LUC7L2 Putative RNA-binding protein Luc7-like 2, Homo sapiens (entries 1 to 229 of 916)

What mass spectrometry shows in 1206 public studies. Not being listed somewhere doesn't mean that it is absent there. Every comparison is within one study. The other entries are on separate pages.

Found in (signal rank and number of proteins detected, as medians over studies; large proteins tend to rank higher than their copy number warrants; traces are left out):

- HEK293T cells (Homo sapiens with Severe acute respiratory syndrome coronavirus 2) [#99 of 5200 (1 study)]
- MD55A3 cells [#290 of 7700 (1 study)]
- MOLT-4 cells [#250 of 5600 (2 studies, 220 to 270)]
- CD34+ hematopoietic stem/progenitor cells [#290 of 7000 (1 study)]
- OV81.2 cells [#300 of 7200 (1 study)]
- mammary xenograft tumor (Homo sapiens with Mus musculus) [#340 of 8100 (1 study)]
- T-ALL cells [#330 of 7500 (1 study)]
- embryoid bodies [#360 of 7200 (1 study)]
- MEL202 R625G-DEG cells [#400 of 7900 (1 study)]
- KMS-34 cells [#310 of 4700 (1 study)]
- WM239A cells [#390 of 7200 (1 study)]
- BeWo b30 cells [#290 of 4000 (1 study)]
- SW480 and SW620 cells [#290 of 3700 (1 study)]
- umbilical cord blood [#230 of 2200 (1 study)]
- H460 cells [#340 of 4800 (2 studies, 250 to 430)]
- HPB-ALL cells [#290 of 3200 (1 study)]
- PEER cells [#310 of 3400 (1 study)]
- chorionic villus [#140 of 680 (1 study)]
- SUP-T1 cells [#290 of 3100 (1 study)]
- LOUCY cells [#320 of 3600 (1 study)]
- HEL cells [#400 of 5500 (1 study)]
- ALL-SIL cells [#320 of 3300 (1 study)]
- double-positive cells [#430 of 5800 (1 study)]
- 451Lu cells [#360 of 4000 (1 study)]
- KBM-7 cells [#500 of 7500 (1 study)]
- EBC-1 cells [#410 of 5000 (2 studies, 330 to 480)]
- neurons [#440 of 5800 (1 study)]
- SW48 cells [#340 of 3400 (1 study)]
- HSB-2 cells [#340 of 3300 (1 study)]
- HEK293T cells [#430 of 5300 (44 studies, middle half 330 to 640)]
- peripheral blood AML blasts [#440 of 5500 (1 study)]
- P12-ICHIKAWA cells [#340 of 3300 (1 study)]
- OPM-2 cells [#550 of 8100 (1 study)]
- A549 cells (Homo sapiens with Influenza A virus) [#570 of 8600 (3 studies, 570 to 910)]
- CCRF-CEM cells [#380 of 3600 (1 study)]
- LS174T cells [#430 of 4700 (2 studies, 400 to 460)]
- KARPAS-45 cells [#360 of 3400 (1 study)]
- VL-17A cells [#490 of 6100 (1 study)]
- AML blasts [#480 of 5800 (2 studies, 400 to 550)]
- acute myeloid leukemia cells [#410 of 4300 (1 study)]
- mobilized peripheral blood CD34+ cells [#580 of 8300 (1 study)]
- thymus [#350 of 3100 (1 study)]
- LNCaP-abl cells [#280 of 1900 (1 study)]
- KM12 cells [#480 of 5500 (2 studies, 430 to 540)]
- AML cells [#490 of 5700 (3 studies, 470 to 880)]
- pluripotent stem cell-derived neurons [#420 of 4100 (1 study)]
- NALM-6 cells [#590 of 8100 (1 study)]
- naive T cells [#480 of 5400 (1 study)]
- K562 cells [#510 of 6000 (22 studies, middle half 330 to 890)]
- SU-DIPGXIII cells [#340 of 2600 (1 study)]
- Ewing sarcoma cells [#570 of 7300 (1 study)]
- RPMI-8226 cells [#460 of 4900 (3 studies, 390 to 870)]
- Jurkat cells [#520 of 6000 (16 studies, middle half 430 to 700)]
- OCI cells [#360 of 2900 (1 study)]
- ventricular zone [#340 of 2600 (1 study)]
- HEK293 Flp-In cells [#620 of 8400 (1 study)]
- peripheral blood leukemia cells [#510 of 5600 (2 studies, 450 to 570)]
- HMy2.C1R cells [#600 of 7700 (1 study)]
- HEK293T cells (Homo sapiens with Human immunodeficiency virus 1) [#190 of 800 (1 study)]
- HT-29 cells [#590 of 7100 (6 studies, 240 to 1200)]
- LS180 cells [#730 of 11000 (1 study)]
- neural stem cells [#640 of 8400 (2 studies, 470 to 820)]
- colon cancer cells [#550 of 6100 (1 study)]
- SK-N-SH cells (Homo sapiens with Severe acute respiratory syndrome coronavirus 2) [#480 of 4600 (1 study)]
- vertebra bone marrow [#530 of 5400 (1 study)]
- iPSC-derived cardiac cells [#590 of 6800 (1 study)]
- OVCAR-3 cells [#620 of 7300 (3 studies, 400 to 1300)]
- MOLT-16 cells [#420 of 3400 (1 study)]
- PeTa cells [#440 of 3700 (1 study)]
- GAMG cells [#620 of 7400 (1 study)]
- OCI-Ly1 cells [#650 of 7900 (1 study)]
- IMR-32 cells [#410 of 3200 (1 study)]
- Flp-In 293 cells [#640 of 7700 (1 study)]
- PEO1 cells [#580 of 6300 (1 study)]
- trophectoderm-like cells [#680 of 8600 (1 study)]
- QBI-293 cells [#610 of 7000 (1 study)]
- WaGa cells (Homo sapiens with Merkel cell polyomavirus) [#480 of 4200 (1 study)]
- glioma stem cells [#620 of 7000 (3 studies, 580 to 1100)]
- MM.1S cells [#540 of 5400 (7 studies, 280 to 830)]
- IMR-90 cells [#640 of 7500 (1 study)]
- Kasumi-1 cells [#480 of 4200 (1 study)]
- telencephalic organoids [#570 of 5900 (1 study)]
- WM-266-4 cells [#370 of 2500 (1 study)]
- AMO-1 cells [#480 of 3900 (2 studies, 410 to 540)]
- Ramos cells [#570 of 5500 (4 studies, 440 to 730)]
- low-grade serous ovarian cancer cells [#450 of 3400 (1 study)]
- DKFZ-BT66 cells [#590 of 5700 (1 study)]
- H441 cells [#580 of 5500 (2 studies, 440 to 710)]
- 22Rv1 cells [#550 of 5100 (7 studies, 170 to 1100)]
- DKFZ-BT40 cells [#590 of 5600 (1 study)]
- leukemic stem/progenitor cells [#690 of 7800 (1 study)]
- HEK293T cells (Homo sapiens with Human immunodeficiency virus 2) [#220 of 820 (1 study)]
- SH-SY5Y cells [#660 of 7000 (13 studies, middle half 520 to 930)]
- pelvis bone marrow [#580 of 5500 (1 study)]
- HK-2 cells (Homo sapiens with Severe acute respiratory syndrome coronavirus 2) [#520 of 4300 (1 study)]
- pancreatic neuroendocrine neoplasm [#660 of 7000 (1 study)]
- gastric cancer cell lines [#690 of 7500 (1 study)]
- KM12SM cells [#650 of 6700 (1 study)]
- LM2 cells [#670 of 7100 (1 study)]
- Panc 10.05 cells [#590 of 5500 (1 study)]
- CD34+ bone marrow cells [#510 of 4100 (1 study)]
- MKL-1 cells (Homo sapiens with Merkel cell polyomavirus) [#500 of 3900 (1 study)]
- T2 cells [#550 of 4700 (1 study)]
- Capan-2 cells [#490 of 3700 (2 studies, 460 to 520)]
- RKO cells [#560 of 4700 (8 studies, middle half 520 to 620)]
- BE(2)-C cells [#600 of 5400 (2 studies, 370 to 830)]
- ACH-3P cells [#420 of 2600 (1 study)]
- AC16 cells (Homo sapiens with Severe acute respiratory syndrome coronavirus 2) [#540 of 4400 (1 study)]
- MEG-01 cells [#700 of 7300 (2 studies, 630 to 770)]
- tumor [#650 of 6200 (1 study)]
- induced regulatory T cells [#490 of 3500 (1 study)]
- memory T cells [#620 of 5500 (1 study)]
- 1321N1 cells [#860 of 11000 (1 study)]
- LN-18 cells [#390 of 2300 (1 study)]
- SW620 cells [#590 of 5000 (6 studies, 380 to 750)]
- H1792 cells [#450 of 2900 (1 study)]
- U-87 MG cells [#720 of 7400 (3 studies, 680 to 1300)]
- neural stem cell spheroids [#430 of 2600 (1 study)]
- lymphoma cell lines [#800 of 9100 (1 study)]
- LP-1 cells [#760 of 8100 (1 study)]
- EGI-1 cells [#650 of 5800 (1 study)]
- Ewing sarcoma xenograft tumors (Homo sapiens with Mus musculus) [#640 of 5600 (1 study)]
- cortical plate [#440 of 2600 (1 study)]
- H9 embryonic stem cells [#590 of 4600 (1 study)]
- U937 cells [#610 of 4900 (5 studies, 400 to 2000)]
- HPNE cells [#610 of 4900 (1 study)]
- placental villi (Homo sapiens with Zika virus) [#500 of 3200 (1 study)]
- naive B cells [#500 of 3300 (2 studies, 480 to 520)]
- KM12C cells [#730 of 6800 (1 study)]
- activated CD4+ T cells [#520 of 3400 (1 study)]
- fibroblasts (Homo sapiens with Human betaherpesvirus 5) [#740 of 6900 (1 study)]
- intermediate monocytes [#570 of 4100 (1 study)]
- B cells [#480 of 2900 (3 studies, 420 to 540)]
- CD4+ T cells [#640 of 5200 (4 studies, 310 to 1600)]
- placental villi [#510 of 3200 (1 study)]
- HFFF-TERT fibroblasts (Homo sapiens with Human betaherpesvirus 5) [#760 of 7000 (2 studies, 630 to 890)]
- colorectal cancer organoids [#720 of 6300 (2 studies, 710 to 730)]
- HEK293 cells [#660 of 5200 (45 studies, middle half 480 to 880)]
- A673 cells [#700 of 5900 (2 studies, 240 to 1200)]
- SW480 cells [#720 of 6100 (8 studies, middle half 570 to 910)]
- kidney tubular epithelial cells [#880 of 9200 (1 study)]
- breast cell lines [#450 of 2300 (1 study)]
- medulloblastoma [#810 of 7700 (2 studies, 790 to 830)]
- K029A cells [#760 of 6600 (1 study)]
- 293T cells [#680 of 5400 (2 studies, 430 to 940)]
- LS1034 cells [#820 of 7900 (1 study)]
- NCI-H1650 cells [#540 of 3300 (1 study)]
- naive pluripotent stem cells [#620 of 4300 (1 study)]
- medulloblastoma tumor [#860 of 8300 (1 study)]
- urothelial cells (Homo sapiens with BK polyomavirus) [#820 of 7500 (1 study)]
- spleen [#540 of 3200 (1 study)]
- U1 cells (Homo sapiens with Human immunodeficiency virus 1) [#770 of 6400 (1 study)]
- A375 cells [#750 of 6000 (12 studies, middle half 640 to 860)]
- urothelial cells [#840 of 7500 (1 study)]
- Huh7 xenograft tumor (Homo sapiens with Mus musculus) [#640 of 4400 (1 study)]
- BEAS-2B cells [#700 of 5100 (2 studies, 580 to 820)]
- MFM223 and MDA-MB-231 cells [#810 of 6900 (1 study)]
- MV4-11 cells [#840 of 7400 (3 studies, 600 to 1700)]
- epidermis [#370 of 1400 (2 studies, 330 to 410)]
- differentiated SH-SY5Y cells [#360 of 1300 (1 study)]
- Ishikawa cells [#720 of 5400 (2 studies, 580 to 860)]
- AC16 cells [#800 of 6500 (2 studies, 720 to 880)]
- RC-K8 cells [#880 of 7800 (1 study)]
- A549 cells (Homo sapiens with Simian adenovirus Y25 with Severe acute respiratory syndrome coronavirus 2) [#790 of 6400 (1 study)]
- skin-derived mast cells [#630 of 4100 (1 study)]
- iPSC-derived midbrain progenitor cells [#810 of 6700 (1 study)]
- A549 cells (Homo sapiens with Severe acute respiratory syndrome coronavirus 2) [#670 of 4500 (3 studies, 520 to 4800)]
- HAP1 cells [#840 of 7100 (11 studies, middle half 710 to 1300)]
- HUVEC-CS cells [#770 of 5900 (1 study)]
- chronic lymphocytic leukemia cells [#640 of 4000 (2 studies, 490 to 790)]
- 92-1 cells [#540 of 2900 (1 study)]
- HLE-B3 cells [#680 of 4600 (1 study)]
- iPSC-derived retinal pigment epithelium [#880 of 7600 (1 study)]
- KM12L4a cells [#760 of 5600 (1 study)]
- proximal tubular epithelial cells [#810 of 6400 (1 study)]
- iPSC-derived astrocytes (Homo sapiens with JC polyomavirus) [#880 of 7600 (1 study)]
- H1975 cells [#560 of 3000 (1 study)]
- HMEC-1 cells [#590 of 3300 (1 study)]
- A549 cells [#810 of 6200 (27 studies, middle half 580 to 1300)]
- bone marrow leukemic blasts [#480 of 2200 (1 study)]
- U251 cells [#780 of 5700 (2 studies, 760 to 790)]
- T cells [#640 of 3700 (7 studies, 260 to 970)]
- ovarian tumor [#890 of 7300 (3 studies, 700 to 1000)]
- NCM460 cells [#390 of 1300 (1 study)]
- H1299 cells [#900 of 7300 (3 studies, 570 to 1200)]
- A2780 cells [#830 of 6100 (4 studies, 440 to 1800)]
- OV231 cells [#900 of 7200 (1 study)]
- MCF7-TR cells [#590 of 3100 (1 study)]
- neural progenitor cells [#860 of 6500 (4 studies, 380 to 3200)]
- A549 cells (Homo sapiens with Human adenovirus C serotype 5) [#800 of 5600 (1 study)]
- 293T cells (Homo sapiens with Severe acute respiratory syndrome coronavirus 2) [#940 of 7600 (1 study)]
- HT-1080 cells [#700 of 4200 (3 studies, 590 to 1300)]
- Burkitt lymphoma tumor [#750 of 4900 (1 study)]
- H292 cells [#440 of 1700 (1 study)]
- RCC4 cells [#860 of 6300 (1 study)]
- SK-N-BE(2)-C cells [#760 of 4700 (1 study)]
- CHME3 cells [#680 of 3800 (1 study)]
- breast tumor [#750 of 4600 (5 studies, 620 to 1100)]
- LUHMES cells [#760 of 4700 (2 studies, 560 to 960)]
- MDA-MB-436 cells [#450 of 1600 (1 study)]
- peripheral blood mononuclear cells [#860 of 5900 (5 studies, 590 to 1100)]
- triple-negative breast cancer cells [#530 of 2300 (1 study)]
- D283 Med cells [#1100 of 9600 (1 study)]
- OE19 cells [#640 of 3200 (1 study)]
- HEK293A cells [#740 of 4400 (1 study)]
- trophoblast stem cells [#810 of 5200 (2 studies, 800 to 820)]
- HL-60 cells [#760 of 4600 (4 studies, 550 to 1500)]
- COR-L24 cells [#1000 of 8500 (1 study)]
- BPH1 cells [#450 of 1600 (1 study)]
- A431/CCKBR cells [#680 of 3500 (1 study)]
- HCT116 cells [#840 of 5400 (31 studies, middle half 650 to 1300)]
- iPSC-derived microglia [#930 of 6700 (2 studies, 770 to 1100)]
- low-grade serous ovarian carcinoma cell lines [#850 of 5500 (1 study)]
- bone marrow plasma cells [#720 of 3900 (1 study)]
- N/TERT-1 keratinocytes [#960 of 6900 (1 study)]
- HPAF-II cells [#710 of 3800 (2 studies, 530 to 890)]
- UM-UC-3 cells [#740 of 4100 (2 studies, 560 to 930)]
- HaCaT cells (Homo sapiens with Human alphaherpesvirus 1) [#880 of 5800 (1 study)]
- MO3.13 cells [#480 of 1700 (3 studies, 470 to 530)]
- RD cells (Homo sapiens with Enterovirus A71) [#590 of 2600 (1 study)]
- SEM cells [#1100 of 8100 (1 study)]
- limbal epithelial stem cells [#750 of 4100 (1 study)]
- CD8+ T cells [#570 of 2400 (4 studies, 530 to 840)]
- A431 cells [#920 of 6200 (4 studies, 670 to 1100)]
- Caco-2 cells (Homo sapiens with Severe acute respiratory syndrome coronavirus 2) [#840 of 5100 (4 studies, 610 to 1100)]
- SUIT-2 cells [#590 of 2500 (1 study)]
- OVCAR-8 cells [#920 of 6000 (3 studies, 790 to 1000)]
- prostate cancer cells [#990 of 7100 (3 studies, 510 to 1100)]
- lung microvascular endothelial cells [#800 of 4600 (1 study)]